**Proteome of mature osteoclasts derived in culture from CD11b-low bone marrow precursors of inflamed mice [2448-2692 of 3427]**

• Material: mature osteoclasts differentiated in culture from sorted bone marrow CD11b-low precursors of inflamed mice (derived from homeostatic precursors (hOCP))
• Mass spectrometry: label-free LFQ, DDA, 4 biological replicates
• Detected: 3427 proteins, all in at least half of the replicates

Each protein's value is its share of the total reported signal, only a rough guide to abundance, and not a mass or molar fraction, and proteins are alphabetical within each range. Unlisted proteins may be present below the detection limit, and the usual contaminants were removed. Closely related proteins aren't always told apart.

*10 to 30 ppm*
• Mitochondrial potassium channel ATP-binding subunit (Abcb8) [Q9CXJ4]
• ATP-binding cassette sub-family F member 3 (Abcf3) [Q8K268]
• Putative protein-lysine deacylase ABHD14B (Abhd14b) [Q8VCR7]
• Acyl-CoA dehydrogenase family member 10 (Acad10) [Q8K370]
• Lysophosphatidic acid phosphatase type 6 (Acp6) [Q8BP40]
• AarF domain-containing protein kinase 1 (Adck1) [Q9D0L4]
• Protein argonaute-2 (Ago2) [Q8CJG0]
• 1-acyl-sn-glycerol-3-phosphate acyltransferase alpha (Agpat1) [O35083]
• 1-acyl-sn-glycerol-3-phosphate acyltransferase epsilon (Agpat5) [Q9D1E8]
• AH receptor-interacting protein (Aip) [O08915]
• A-kinase anchor protein 6 (Akap6) [E9Q9K8]
• 1,5-anhydro-D-fructose reductase (Akr1e2) [Q9DCT1]
• Alpha-ketoglutarate-dependent dioxygenase alkB homolog 3 (Alkbh3) [Q8K1E6]
• Anaphase-promoting complex subunit 1 (Anapc1) [P53995]
• Ankyrin-2 (Ank2) [Q8C8R3]
• Ankyrin repeat domain-containing protein 17 (Ankrd17) [Q99NH0]
• Arfaptin-1 (Arfip1) [G5E8V9]
• Armadillo repeat-containing protein 1 (Armc1) [Q9D7A8]
• Beta-arrestin-2 (Arrb2) [Q91YI4]
• Arylsulfatase A (Arsa) [P50428]
• Ubiquitin-like-conjugating enzyme ATG3 (Atg3) [Q9CPX6]
• Ubiquitin-like modifier-activating enzyme ATG7 (Atg7) [Q9D906]
• BAG family molecular chaperone regulator 1 (Bag1) [Q60739]
• BAR/IMD domain-containing adapter protein 2 (Baiap2) [Q8BKX1]
• Breast cancer anti-estrogen resistance protein 3 homolog (Bcar3) [Q9QZK2]
• Pre-mRNA-splicing factor SPF27 (Bcas2) [Q9D287]
• Branched-chain alpha-ketoacid dehydrogenase kinase (Bckdk) [O55028]
• Myc box-dependent-interacting protein 1 (Bin1) [O08539]
• BolA-like protein 1 (Bola1) [Q9D8S9]
• Serine hydrolase BPHL (Bphl) [Q8R164]
• Basigin (Bsg) [P18572]
• Splicing factor Cactin (Cactin) [Q9CS00]
• Calcitonin receptor (Calcr) [Q60755]
• Calcium/calmodulin-dependent protein kinase type 1 (Camk1) [Q91YS8]
• Coiled-coil and C2 domain-containing protein 1B (Cc2d1b) [Q8BRN9]
• Coiled-coil domain-containing protein 12 (Ccdc12) [Q8R344]
• Coiled-coil domain-containing protein 124 (Ccdc124) [Q9D8X2]
• Serine/threonine-protein kinase MRCK beta (Cdc42bpb) [Q7TT50]
• Cyclin-dependent kinase 11B (Cdk11b) [P24788]
• Chitinase domain-containing protein 1 (Chid1) [Q922Q9]
• Rab proteins geranylgeranyltransferase component A 1 (Chm) [Q9QXG2]
• Probable cytosolic iron-sulfur protein assembly protein CIAO1 (Ciao1) [Q99KN2]
• Cytosolic iron-sulfur assembly component 3 (Ciao3) [Q7TMW6]
• Creatine kinase U-type, mitochondrial (Ckmt1) [P30275]
• C-type lectin domain family 12 member A (Clec12a) [Q504P2]
• Methylosome subunit pICln (Clns1a) [Q61189]
• Cap-specific mRNA (nucleoside-2'-O-)-methyltransferase 1 (Cmtr1) [Q9DBC3]
• CCR4-NOT transcription complex subunit 11 (Cnot11) [Q9CWN7]
• CCR4-NOT transcription complex subunit 9 (Cnot9) [Q9JKY0]
• Protein canopy homolog 3 (Cnpy3) [Q9DAU1]
• Bifunctional coenzyme A synthase (Coasy) [Q9DBL7]
• Conserved oligomeric Golgi complex subunit 7 (Cog7) [Q3UM29]
• Cytochrome c oxidase assembly protein COX20, mitochondrial (Cox20) [Q9D7J4]
• Cleavage and polyadenylation specificity factor subunit 1 (Cpsf1) [Q9EPU4]
• Casein kinase I isoform alpha (Csnk1a1) [Q8BK63]
• C-terminal-binding protein 1 (Ctbp1) [O88712]
• Carboxy-terminal domain RNA polymerase II polypeptide A small phosphatase 1 (Ctdsp1) [P58466]
• Pro-cathepsin H (Ctsh) [P49935]
• Dehydrogenase/reductase SDR family member 7 (Dhrs7) [Q9CXR1]
• Disco-interacting protein 2 homolog B (Dip2b) [Q3UH60]
• Disks large homolog 1 (Dlg1) [Q811D0]
• DnaJ homolog subfamily B member 1 (Dnajb1) [Q9QYJ3]
• DnaJ homolog subfamily B member 14 (Dnajb14) [Q149L6]
• DnaJ homolog subfamily C member 10 (Dnajc10) [Q9DC23]
• Deoxynucleotidyltransferase terminal-interacting protein 2 (Dnttip2) [Q8R2M2]
• Beta-enolase (Eno3) [P21550]
• Transcription and mRNA export factor ENY2 (Eny2) [Q9JIX0]
• Band 4.1-like protein 1 (Epb41l1) [Q9Z2H5]
• Exocyst complex component 8 (Exoc8) [Q6PGF7]
• Exosome complex component RRP41 (Exosc4) [Q921I9]
• Exosome complex component RRP45 (Exosc9) [Q9JHI7]
• Protein FAM98B (Fam98b) [Q80VD1]
• Fatty acyl-CoA reductase 1 (Far1) [Q922J9]
• Ferric-chelate reductase 1 (FRRS1) [Q8K385]
• FRY like transcription coactivator (Fryl) [F8VQ05]
• Transcriptional repressor p66-beta (Gatad2b) [Q8VHR5]
• Golgi-specific brefeldin A-resistance guanine nucleotide exchange factor 1 (Gbf1) [Q6DFZ1]
• Ribosome-releasing factor 2, mitochondrial (Gfm2) [Q8R2Q4]
• Glucose-induced degradation protein 8 homolog (Gid8) [Q9D7M1]
• Glycosylated lysosomal membrane protein (Glmp) [Q9JHJ3]
• Lactoylglutathione lyase (Glo1) [Q9CPU0]
• Glia maturation factor gamma (Gmfg) [Q9ERL7]
• N-acetylglucosamine-1-phosphotransferase subunits alpha/beta (Gnptab) [Q69ZN6]
• Gephyrin (Gphn) [Q8BUV3]
• GTP-binding protein 1 (Gtpbp1) [O08582]
• Glycogenin-1 (Gyg1) [Q9R062]
• 3-hydroxyisobutyryl-CoA hydrolase, mitochondrial (Hibch) [Q8QZS1]
• Heparan sulfate 2-O-sulfotransferase 1 (Hs2st1) [Q8R3H7]
• Inactive hydroxysteroid dehydrogenase-like protein 1 (Hsdl1) [Q8BTX9]
• U3 small nucleolar ribonucleoprotein protein IMP4 (Imp4) [Q8VHZ7]
• Phosphatidylinositol 3,4,5-trisphosphate 5-phosphatase 2 (Inppl1) [Q6P549]
• Importin-9 (Ipo9) [Q91YE6]
• Isochorismatase domain-containing protein 1 (Isoc1) [Q91V64]
• IST1 homolog (Ist1) [Q9CX00]
• Jun dimerization protein 2 (Jdp2) [P97875]
• Kelch domain-containing protein 4 (Klhdc4) [Q921I2]
• Importin subunit alpha-3 (Kpna4) [O35343]
• Endoribonuclease LACTB2 (Lactb2) [Q99KR3]
• La-related protein 4 (Larp4) [Q8BWW4]
• Lipid droplet-associated hydrolase (Ldah) [Q8BVA5]
• LEM domain-containing protein 2 (Lemd2) [Q6DVA0]
• DNA ligase 1 (Lig1) [P37913]
• Lysophospholipid acyltransferase LPCAT4 (Lpcat4) [Q6NVG1]
• Leucine-rich repeat-containing protein 40 (Lrrc40) [Q9CRC8]
• Protein LSM12 (Lsm12) [Q9D0R8]
• Calcium uniporter protein, mitochondrial (Mcu) [Q3UMR5]
• LRP chaperone MESD (Mesd) [Q9ERE7]
• Molybdenum cofactor sulfurase (Mocos) [Q14CH1]
• MORC family CW-type zinc finger protein 3 (Morc3) [F7BJB9]
• Mannose-P-dolichol utilization defect 1 protein (Mpdu1) [Q9R0Q9]
• 3-mercaptopyruvate sulfurtransferase (Mpst) [Q99J99]
• Large ribosomal subunit protein uL16m (Mrpl16) [Q99N93]
• Large ribosomal subunit protein bL17m (Mrpl17) [Q9D8P4]
• Large ribosomal subunit protein bL33m (Mrpl33) [Q9CQP0]
• Large ribosomal subunit protein mL49 (Mrpl49) [Q9CQ40]
• Large ribosomal subunit protein mL52 (Mrpl52) [Q9D0Y8]
• mRNA turnover protein 4 homolog (Mrto4) [Q9D0I8]
• Metallothionein-1 (Mt1) [P02802]
• Translation initiation factor IF-2, mitochondrial (Mtif2) [Q91YJ5]
• Serine/threonine-protein kinase mTOR (Mtor) [Q9JLN9]
• Methionine synthase (Mtr) [A6H5Y3]
• Protein MTSS 1 (Mtss1) [Q8R1S4]
• N-alpha-acetyltransferase 40 (Naa40) [Q8VE10]
• NAD kinase (Nadk) [P58058]
• NEDD8-activating enzyme E1 regulatory subunit (Nae1) [Q8VBW6]
• H/ACA ribonucleoprotein complex non-core subunit NAF1 (Naf1) [Q3UMQ8]
• Nuclear receptor coactivator 5 (Ncoa5) [Q91W39]
• Protein NDRG3 (Ndrg3) [Q9QYF9]
• Nuclear factor NF-kappa-B p105 subunit (Nfkb1) [P25799]
• NHL repeat-containing protein 2 (Nhlrc2) [Q8BZW8]
• NHS-like protein 3 (Nhsl3) [A2A7S8]
• Nucleolar protein 14 (Nop14) [Q8R3N1]
• Nuclear pore glycoprotein p62 (Nup62) [Q63850]
• Osteoclast stimulatory transmembrane protein (Ocstamp) [Q9D611]
• Protein O-GlcNAcase (Oga) [Q9EQQ9]
• Deubiquitinase OTUD6B (Otud6b) [Q8K2H2]
• Protein polybromo-1 (Pbrm1) [Q8BSQ9]
• Phosducin-like protein (Pdcl) [Q9DBX2]
• 2',5'-phosphodiesterase 12 (Pde12) [Q3TIU4]
• [Pyruvate dehydrogenase (acetyl-transferring)] kinase isozyme 3, mitochondrial (Pdk3) [Q922H2]
• GPI-anchor transamidase component PIGT (Pigt) [Q8BXQ2]
• Phosphatidylinositol 4,5-bisphosphate 3-kinase catalytic subunit beta isoform (Pik3cb) [Q8BTI9]
• Phosphatidylinositol 4-phosphate 5-kinase type-1 gamma (Pip5k1c) [O70161]
• Procollagen-lysine,2-oxoglutarate 5-dioxygenase 1 (Plod1) [Q9R0E2]
• RNA-binding protein PNO1 (Pno1) [Q9CPS7]
• DNA-directed RNA polymerases I and III subunit RPAC1 (Polr1c) [P52432]
• Processing of 1, ribonuclease P/MRP family, (S. cerevisiae) (Pop1) [Q8K205]
• Peptidyl-prolyl cis-trans isomerase H (Ppih) [Q9D868]
• Serine/threonine-protein phosphatase 1 regulatory subunit 10 (Ppp1r10) [Q80W00]
• Serine/threonine-protein phosphatase 4 catalytic subunit (Ppp4c) [P97470]
• Serine/threonine-protein phosphatase 6 regulatory subunit 3 (Ppp6r3) [Q922D4]
• Lysosomal Pro-X carboxypeptidase (Prcp) [Q7TMR0]
• Pre-mRNA-splicing factor 38B (Prpf38b) [Q80SY5]
• Phosphoribosyl pyrophosphate synthase-associated protein 1 (Prpsap1) [Q9D0M1]
• Exopolyphosphatase PRUNE1 (Prune1) [Q8BIW1]
• Presenilin-1 (Psen1) [P49769]
• PC4 and SFRS1-interacting protein (Psip1) [Q99JF8]
• Proteasome subunit beta type-10 (Psmb10) [O35955]
• Proline-serine-threonine phosphatase-interacting protein 2 (Pstpip2) [Q99M15]
• Tyrosine-protein phosphatase non-receptor type 11 (Ptpn11) [P35235]
• Tyrosine-protein phosphatase non-receptor type 23 (Ptpn23) [Q6PB44]
• Receptor-type tyrosine-protein phosphatase eta (Ptprj) [Q64455]
• Putative peptidyl-tRNA hydrolase PTRHD1 (Ptrhd1) [D3Z4S3]
• Pyrin and HIN domain-containing protein 1 (Pyhin1) [Q8BV49]
• Ras-related protein Rab-22A (Rab22a) [P35285]
• Ras-related protein Rab-38 (Rab38) [Q8QZZ8]
• Rab GTPase-binding effector protein 1 (Rabep1) [O35551]
• UV excision repair protein RAD23 homolog A (Rad23a) [P54726]
• Ras-related protein Rap-2b (Rap2b) [P61226]
• CRK SH3-binding GNRP (Rapgef1) [Q3UHC1]
• Ras GTPase-activating protein 1 (Rasa1) [E9PYG6]
• Splicing factor 45 (Rbm17) [Q8JZX4]
• RNA-binding protein 26 (Rbm26) [Q6NZN0]
• Retinol dehydrogenase 11 (Rdh11) [Q9QYF1]
• Regulator of microtubule dynamics protein 1 (Rmdn1) [Q9DCV4]
• Rho-associated protein kinase 2 (Rock2) [P70336]
• Reactive oxygen species modulator 1 (Romo1) [P60603]
• Replication protein A 32 kDa subunit (Rpa2) [Q62193]
• Large ribosomal subunit protein uL30-like 1 (Rpl7l1) [Q9D8M4]
• Ribosomal RNA-processing protein 7 homolog A (Rrp7a) [Q9D1C9]
• RUN and FYVE domain-containing protein 4 (Rufy4) [Q3TYX8]
• Protein S100-A9 (S100a9) [P31725]
• N-terminal kinase-like protein (Scyl1) [Q9EQC5]
• Splicing factor 3B subunit 6 (Sf3b6) [P59708]
• Swi5-dependent recombination DNA repair protein 1 homolog (Sfr1) [Q8BP27]
• SH3 domain-binding protein 1 (Sh3bp1) [P55194]
• Endophilin-B2 (Sh3glb2) [Q8R3V5]
• Sialoadhesin (Siglec1) [Q62230]
• Equilibrative nucleoside transporter 1 (Slc29a1) [Q9JIM1]
• Acetyl-coenzyme A transporter 1 (Slc33a1) [Q99J27]
• Large neutral amino acids transporter small subunit 1 (Slc7a5) [Q9Z127]
• SAFB-like transcription modulator (Sltm) [Q8CH25]
• SWI/SNF-related matrix-associated actin-dependent regulator of chromatin subfamily D member 1 (Smarcd1) [Q61466]
• Nonsense-mediated mRNA decay factor SMG9 (Smg9) [Q9DB90]
• Synaptosomal-associated protein 29 (Snap29) [Q9ERB0]
• Sperm-associated antigen 7 (Spag7) [Q7TNE3]
• Maspardin (Spg21) [Q9CQC8]
• SRSF protein kinase 1 (Srpk1) [O70551]
• Microtubule nucleation factor SSNA1 (Ssna1) [Q9JJ94]
• Suppressor of tumorigenicity 7 protein (St7) [Q99M96]
• Signal transducer and transcription activator 6 (Stat6) [P52633]
• Metalloreductase STEAP4 (Steap4) [Q923B6]
• Stromal interaction molecule 1 (Stim1) [P70302]
• Transcription elongation factor SPT6 (Supt6h) [Q62383]
• Synapse-associated protein 1 (Syap1) [Q9D5V6]
• Synaptogyrin-2 (Syngr2) [O55101]
• Synaptojanin-2-binding protein (Synj2bp) [Q9D6K5]
• TRAF family member-associated NF-kappa-B activator (Tank) [P70347]
• Tax1-binding protein 3 (Tax1bp3) [Q9DBG9]
• TBC1 domain family member 13 (Tbc1d13) [Q8R3D1]
• TBC1 domain family member 2B (Tbc1d2b) [Q3U0J8]
• Testis-expressed protein 264 homolog (Tex264) [E9Q137]
• Transmembrane emp24 domain-containing protein 5 (Tmed5) [Q9CXE7]
• Transmembrane protein 120A (Tmem120a) [Q8C1E7]
• Transmembrane protein 168 (Tmem168) [Q91VX9]
• Thioredoxin-related transmembrane protein 2 (Tmx2) [Q9D710]
• Thioredoxin-related transmembrane protein 4 (Tmx4) [Q8C0L0]
• Pre-rRNA-processing protein TSR1 homolog (Tsr1) [Q5SWD9]
• Tubulin beta-2A chain (Tubb2a/Tubb2b) [Q7TMM9]
• TYRO protein tyrosine kinase-binding protein (Tyrobp) [O54885]
• Ubiquitin-conjugating enzyme E2 Z (Ube2z) [Q3UE37]
• Ubiquitin conjugation factor E4 B (Ube4b) [Q9ES00]
• E3 ubiquitin-protein ligase UBR5 (Ubr5) [Q80TP3]
• Ubiquitin-fold modifier-conjugating enzyme 1 (Ufc1) [Q9CR09]
• Ubiquinol-cytochrome c reductase complex assembly factor 2 (Uqcc2) [Q9CQY6]
• Ubiquitin carboxyl-terminal hydrolase 10 (Usp10) [P52479]
• Ubiquitin carboxyl-terminal hydrolase 19 (Usp19) [Q3UJD6]
• Ubiquitin carboxyl-terminal hydrolase 47 (Usp47) [Q8BY87]
• Ubiquitin carboxyl-terminal hydrolase 8 (Usp8) [Q80U87]
• U3 small nucleolar RNA-associated protein 18 homolog (Utp18) [Q5SSI6]
• U3 small nucleolar RNA-associated protein 6 homolog (Utp6) [Q8VCY6]
• Vacuole membrane protein 1 (Vmp1) [Q99KU0]
• Vacuolar protein sorting-associated protein 18 homolog (Vps18) [Q8R307]
• Vacuolar protein sorting-associated protein 26B (Vps26b) [Q8C0E2]
• Vacuolar protein sorting-associated protein 26C (Vps26c) [O35075]
• Vacuolar protein sorting-associated protein 53 homolog (Vps53) [Q8CCB4]
• WASH complex subunit 4 (Washc4) [Q3UMB9]
• WASH complex subunit 5 (Washc5) [Q8C2E7]
• WD repeat-containing protein 18 (Wdr18) [Q4VBE8]
• WD repeat-containing protein 81 (Wdr81) [Q5ND34]
• Protein YIF1B (Yif1b) [Q9CX30]
• YTH domain-containing family protein 1 (Ythdf1) [P59326]
• Zinc finger C3HC-type protein 1 (Zc3hc1) [Q80YV2]
• Protein ZNRD2 (Znrd2) [P56873]
• Zinc finger ZZ-type and EF-hand domain-containing protein 1 (Zzef1) [Q5SSH7]